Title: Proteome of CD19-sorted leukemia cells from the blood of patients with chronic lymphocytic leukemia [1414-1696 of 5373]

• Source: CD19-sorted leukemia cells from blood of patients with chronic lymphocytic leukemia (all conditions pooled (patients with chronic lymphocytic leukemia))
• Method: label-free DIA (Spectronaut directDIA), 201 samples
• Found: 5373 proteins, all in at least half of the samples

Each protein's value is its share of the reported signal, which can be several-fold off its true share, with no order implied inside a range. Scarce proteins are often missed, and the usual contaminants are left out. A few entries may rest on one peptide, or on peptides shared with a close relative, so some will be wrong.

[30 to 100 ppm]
A2M (Alpha-2-macroglobulin); ACAD9 (Complex I assembly factor ACAD9, mitochondrial); ACADS (Short-chain specific acyl-CoA dehydrogenase, mitochondrial); ACAP1 (Arf-GAP with coiled-coil, ANK repeat and PH domain-containing protein 1); ACBD3 (Golgi resident protein GCP60); ACTR1B (Beta-centractin); AGL (Glycogen debranching enzyme); ALDH18A1 (Delta-1-pyrroline-5-carboxylate synthase); ALDH3A2 (Aldehyde dehydrogenase family 3 member A2); AP1G1 (AP-1 complex subunit gamma-1); AP2B1 (AP-2 complex subunit beta); APOOL (MICOS complex subunit MIC27); ARAP1 (Arf-GAP with Rho-GAP domain, ANK repeat and PH domain-containing protein 1); ARF4 (ADP-ribosylation factor 4); ARFGAP2 (ADP-ribosylation factor GTPase-activating protein 2); ARHGAP30 (Rho GTPase-activating protein 30); ARHGAP4 (Rho GTPase-activating protein 4); ARHGEF2 (Rho guanine nucleotide exchange factor 2); ARHGEF7 (Rho guanine nucleotide exchange factor 7); ARPP19 (cAMP-regulated phosphoprotein 19); ATAD3A (ATPase family AAA domain-containing protein 3A); ATM (Serine-protein kinase ATM); ATP13A1 (Endoplasmic reticulum transmembrane helix translocase).
BIN1 (Myc box-dependent-interacting protein 1); BIN2 (Bridging integrator 2); BLVRB (Flavin reductase (NADPH)); BRD4 (Bromodomain-containing protein 4); BTF3 (Transcription factor BTF3); BUD31 (Protein BUD31 homolog); C11orf68 (UPF0696 protein C11orf68); C7orf50 (chromosome 7 open reading frame 50); CAD (Multifunctional protein CAD); CBX1 (Chromobox protein homolog 1); CCDC12 (Coiled-coil domain-containing protein 12); CD2AP (CD2-associated protein); CD5 (T-cell surface glycoprotein CD5); CDKN1B (Cyclin-dependent kinase inhibitor 1B); CDKN2AIP (CDKN2A-interacting protein); CDS2 (Phosphatidate cytidylyltransferase 2); CENPC (Centromere protein C); CFL2 (Cofilin-2); CHTOP (Chromatin target of PRMT1 protein); CLPP (ATP-dependent Clp protease proteolytic subunit, mitochondrial); CMPK1 (UMP-CMP kinase); CMTM6 (CKLF-like MARVEL transmembrane domain-containing protein 6); COA6 (Cytochrome c oxidase assembly factor 6 homolog).
COPE (Coatomer subunit epsilon); COPS2 (COP9 signalosome complex subunit 2); COPS7B (COP9 signalosome complex subunit 7b); COX6B1 (Cytochrome c oxidase subunit 6B1); COX7C (Cytochrome c oxidase subunit 7C, mitochondrial); CPNE2 (Copine-2); CPSF2 (Cleavage and polyadenylation specificity factor subunit 2); CPSF4 (Cleavage and polyadenylation specificity factor subunit 4); CSTF3 (Cleavage stimulation factor subunit 3); CWF19L1 (CWF19-like protein 1); DAP (Death-associated protein 1); DCTPP1 (dCTP pyrophosphatase 1); DDX27 (Probable ATP-dependent RNA helicase DDX27); DDX47 (Probable ATP-dependent RNA helicase DDX47); DENR (Density-regulated protein); DERL1 (Derlin-1); DHX36 (ATP-dependent DNA/RNA helicase DHX36); DMAC2L (ATP synthase subunit s, mitochondrial); DMAP1 (DNA methyltransferase 1-associated protein 1); DNAJA1 (DnaJ homolog subfamily A member 1); DNM1L (Dynamin-1-like protein); DNPH1 (5-hydroxymethyl-dUMP N-hydrolase); DOCK10 (Dedicator of cytokinesis protein 10).
DPF2 (Zinc finger protein ubi-d4); DPP7 (Dipeptidyl peptidase 2); DPY30 (Protein dpy-30 homolog); DPYSL4 (Dihydropyrimidinase-related protein 4); DRAP1 (Dr1-associated corepressor); DTD1 (D-aminoacyl-tRNA deacylase 1); DYNC1I2 (Cytoplasmic dynein 1 intermediate chain 2); ECI2 (Enoyl-CoA delta isomerase 2); EEF1A2 (Elongation factor 1-alpha 2); EIF2S3 (Eukaryotic translation initiation factor 2 subunit 3); EIF4E (Eukaryotic translation initiation factor 4E); EIF4G1 (Eukaryotic translation initiation factor 4 gamma 1); EMD (Emerin); EML2 (Echinoderm microtubule-associated protein-like 2); ENTPD8 (Ectonucleoside triphosphate diphosphohydrolase 8); ENY2 (Transcription and mRNA export factor ENY2); EPRS (glutamyl-prolyl-tRNA synthetase); ERG28 (Ergosterol biosynthetic protein 28 homolog); ERGIC1 (Endoplasmic reticulum-Golgi intermediate compartment protein 1); ERO1A (ERO1-like protein alpha); EXOSC6 (Exosome complex component MTR3); EXOSC8 (Exosome complex component RRP43); FAM107B (Protein FAM107B).
FAM120A (Constitutive coactivator of PPAR-gamma-like protein 1); FARSA (Phenylalanine--tRNA ligase alpha subunit); FARSB (Phenylalanine--tRNA ligase beta subunit); FGA (Fibrinogen alpha chain); FIP1L1 (Pre-mRNA 3'-end-processing factor FIP1); FKBP8 (Peptidyl-prolyl cis-trans isomerase FKBP8); GCHFR (GTP cyclohydrolase 1 feedback regulatory protein); GCLC (Glutamate--cysteine ligase catalytic subunit); GLIPR2 (Golgi-associated plant pathogenesis-related protein 1); GLRX5 (Glutaredoxin-related protein 5, mitochondrial); GM2A (Ganglioside GM2 activator); GNL1 (Guanine nucleotide-binding protein-like 1); GOT1 (Aspartate aminotransferase, cytoplasmic); GPS1 (COP9 signalosome complex subunit 1); GSDMD (Gasdermin-D); GSPT1 (Eukaryotic peptide chain release factor GTP-binding subunit ERF3A); GSS (Glutathione synthetase); HACD3 (Very-long-chain (3R)-3-hydroxyacyl-CoA dehydratase 3); HDHD2 (Haloacid dehalogenase-like hydrolase domain-containing protein 2); HDHD3 (Haloacid dehalogenase-like hydrolase domain-containing protein 3); HIBCH (3-hydroxyisobutyryl-CoA hydrolase, mitochondrial); HIP1R (Huntingtin-interacting protein 1-related protein); HIST2H2AB (histone cluster 2 H2A family member b).
HIST2H3A (histone cluster 2 H3 family member a); HLA-A (HLA class I histocompatibility antigen, A alpha chain); HLA-DMA (HLA class II histocompatibility antigen, DM alpha chain); HLA-DMB (HLA class II histocompatibility antigen, DM beta chain); HLA-F (HLA class I histocompatibility antigen, alpha chain F); HMBS (Porphobilinogen deaminase); HMGB3 (High mobility group protein B3); HPRT1 (Hypoxanthine-guanine phosphoribosyltransferase); IAH1 (Isoamyl acetate-hydrolyzing esterase 1 homolog); IGHG1 (Immunoglobulin heavy constant gamma 1); IK (Protein Red); ILKAP (Integrin-linked kinase-associated serine/threonine phosphatase 2C); ISOC1 (Isochorismatase domain-containing protein 1); ISOC2 (Isochorismatase domain-containing protein 2); ITGAL (Integrin alpha-L); ITGB2 (Integrin beta-2); ITIH2 (Inter-alpha-trypsin inhibitor heavy chain H2); KDM1A (Lysine-specific histone demethylase 1A); KDM4B (Lysine-specific demethylase 4B); KRR1 (KRR1 small subunit processome component homolog); LAGE3 (EKC/KEOPS complex subunit LAGE3); LCN2 (Neutrophil gelatinase-associated lipocalin); LGALS9 (Galectin-9).
LIMD1 (LIM domain-containing protein 1); LMNA (Prelamin-A/C); LSM14A (Protein LSM14 homolog A); MANF (Mesencephalic astrocyte-derived neurotrophic factor); MAPK13 (Mitogen-activated protein kinase 13); MAPK1IP1L (MAPK-interacting and spindle-stabilizing protein-like); MAVS (Mitochondrial antiviral-signaling protein); MBOAT7 (Membrane-bound acylglycerophosphatidylinositol O-acyltransferase MBOAT7); MCM3 (DNA replication licensing factor MCM3); MED23 (Mediator of RNA polymerase II transcription subunit 23); MFSD10 (Major facilitator superfamily domain-containing protein 10); MGMT (Methylated-DNA--protein-cysteine methyltransferase); MICOS13 (MICOS complex subunit MIC13); MRPL15 (Large ribosomal subunit protein uL15m); MRPL37 (Large ribosomal subunit protein mL37); MRRF (Ribosome-recycling factor, mitochondrial); MRTO4 (mRNA turnover protein 4 homolog); MT-ND2 (NADH-ubiquinone oxidoreductase chain 2); MTX2 (Metaxin-2); MYBBP1A (Myb-binding protein 1A); MYDGF (Myeloid-derived growth factor); NANS (N-acetylneuraminate-9-phosphate synthase); NARS (asparaginyl-tRNA synthetase).
NCKAP1 (Nck-associated protein 1); NDUFV3 (NADH dehydrogenase [ubiquinone] flavoprotein 3, mitochondrial); NFKB1 (Nuclear factor NF-kappa-B p105 subunit); NIT1 (Deaminated glutathione amidase); NIT2 (Omega-amidase NIT2); NKAP (NF-kappa-B-activating protein); NOSIP (Nitric oxide synthase-interacting protein); NPLOC4 (Nuclear protein localization protein 4 homolog); NRF1 (Nuclear respiratory factor 1); NSL1 (Kinetochore-associated protein NSL1 homolog); NT5DC1 (5'-nucleotidase domain-containing protein 1); NUP133 (Nuclear pore complex protein Nup133); NUP205 (Nuclear pore complex protein Nup205); NUP214 (Nuclear pore complex protein Nup214); NUP35 (Nucleoporin NUP35); NUP50 (Nuclear pore complex protein Nup50); NUP54 (Nucleoporin p54); NUP62 (Nuclear pore glycoprotein p62); NUP98 (Nuclear pore complex protein Nup98-Nup96); NXF1 (Nuclear RNA export factor 1); OGA (Protein O-GlcNAcase); OGFR (Opioid growth factor receptor); OLA1 (Obg-like ATPase 1).
PACSIN2 (Protein kinase C and casein kinase substrate in neurons protein 2); PAF1 (RNA polymerase II-associated factor 1 homolog); PBDC1 (Protein PBDC1); PCYOX1 (Prenylcysteine oxidase 1); PDE12 (2',5'-phosphodiesterase 12); PDS5B (Sister chromatid cohesion protein PDS5 homolog B); PECAM1 (Platelet endothelial cell adhesion molecule); PFDN4 (Prefoldin subunit 4); PHC2 (Polyhomeotic-like protein 2); PIGR (Polymeric immunoglobulin receptor); PIK3AP1 (Phosphoinositide 3-kinase adapter protein 1); PITPNB (Phosphatidylinositol transfer protein beta isoform); PMM2 (Phosphomannomutase 2); POLR2A (DNA-directed RNA polymerase II subunit RPB1); POLR2C (DNA-directed RNA polymerase II subunit RPB3); PPCS (Phosphopantothenate--cysteine ligase); PPIL3 (Peptidyl-prolyl cis-trans isomerase-like 3); PPP4C (Serine/threonine-protein phosphatase 4 catalytic subunit); PRAF2 (PRA1 family protein 2); PREP (Prolyl endopeptidase); PRTN3 (Myeloblastin); PSMC4 (26S proteasome regulatory subunit 6B); PSMD6 (26S proteasome non-ATPase regulatory subunit 6).
PSMD7 (26S proteasome non-ATPase regulatory subunit 7); PSMD9 (26S proteasome non-ATPase regulatory subunit 9); PTRHD1 (Putative peptidyl-tRNA hydrolase PTRHD1); PYGB (Glycogen phosphorylase, brain form); RAB11FIP1 (Rab11 family-interacting protein 1); RAB21 (Ras-related protein Rab-21); RAB3GAP2 (Rab3 GTPase-activating protein non-catalytic subunit); RAB5C (Ras-related protein Rab-5C); RAE1 (mRNA export factor RAE1); RALA (Ras-related protein Ral-A); RAMAC (RNA guanine-N7 methyltransferase activating subunit); RANBP2 (E3 SUMO-protein ligase RanBP2); RASAL3 (RAS protein activator like-3); RBM10 (RNA binding motif protein 10); RBM17 (Splicing factor 45); RDH11 (Retinol dehydrogenase 11); RELA (Transcription factor p65); RFC2 (Replication factor C subunit 2); RFC4 (Replication factor C subunit 4); RIPOR2 (Rho family-interacting cell polarization regulator 2); RNMT (mRNA cap guanine-N(7) methyltransferase); RO60 (RNA-binding protein RO60); RPL8 (Large ribosomal subunit protein uL2).
RSRC1 (Serine/Arginine-related protein 53); RTCA (RNA 3'-terminal phosphate cyclase); RTF1 (RNA polymerase-associated protein RTF1 homolog); SCAF11 (Protein SCAF11); SEC24C (Protein transport protein Sec24C); SEC62 (Translocation protein SEC62); SEH1L (Nucleoporin SEH1); SELP (P-selectin); SERPINB6 (Serpin B6); SF1 (Splicing factor 1); SH3GLB1 (Endophilin-B1); SLAIN2 (SLAIN motif-containing protein 2); SLC15A4 (Solute carrier family 15 member 4); SLC25A4 (ADP/ATP translocase 1); SLC35A4 (solute carrier family 35 member A4); SNAP23 (Synaptosomal-associated protein 23); SNAPIN (SNARE-associated protein Snapin); SNX6 (Sorting nexin-6); SORD (Sorbitol dehydrogenase); SP110 (Sp110 nuclear body protein); STOM (Stomatin); SUPT4H1 (Transcription elongation factor SPT4); SUPT5H (Transcription elongation factor SPT5).
TBCA (Tubulin-specific chaperone A); TCERG1 (Transcription elongation regulator 1); TERF2 (Telomeric repeat-binding factor 2); TEX2 (Testis-expressed protein 2); THOC2 (THO complex subunit 2); THOC6 (THO complex subunit 6); THOP1 (Thimet oligopeptidase); TIMM50 (Mitochondrial import inner membrane translocase subunit TIM50); TMEM205 (Transmembrane protein 205); TMEM243 (Transmembrane protein 243); TMEM256 (Transmembrane protein 256); TMEM63B (Mechanosensitive cation channel TMEM63B); TOLLIP (Toll-interacting protein); TP53BP1 (TP53-binding protein 1); TP53RK (EKC/KEOPS complex subunit TP53RK); TPT1 (Translationally-controlled tumor protein); TSFM (Elongation factor Ts, mitochondrial); TSG101 (Tumor susceptibility gene 101 protein); TXNL1 (Thioredoxin-like protein 1); TXNRD2 (Thioredoxin reductase 2, mitochondrial); UBE2K (Ubiquitin-conjugating enzyme E2 K); USO1 (General vesicular transport factor p115); VAMP2 (Vesicle-associated membrane protein 2).
VPS29 (Vacuolar protein sorting-associated protein 29); WDFY4 (WD repeat- and FYVE domain-containing protein 4); WDR61 (WD repeat domain 61); WDR77 (Methylosome protein WDR77); ZC3H4 (Zinc finger CCCH domain-containing protein 4); ZCCHC8 (Zinc finger CCHC domain-containing protein 8); ZFR (Zinc finger RNA-binding protein).